MSMEG_1735, dihydrolipoamide dehydrogenase, Mycolicibacterium smegmatis

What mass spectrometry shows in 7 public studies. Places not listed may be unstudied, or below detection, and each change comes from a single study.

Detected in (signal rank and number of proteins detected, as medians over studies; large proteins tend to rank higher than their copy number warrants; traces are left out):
  cultured cells; #320 of 3100 (6 studies, 190 to 940)

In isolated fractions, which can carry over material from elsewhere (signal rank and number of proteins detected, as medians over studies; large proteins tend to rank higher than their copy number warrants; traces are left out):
  cultured cells, soluble fraction; #240 of 1600 (1 study)
  cultured cells, ribosomes; #610 of 3100 (1 study)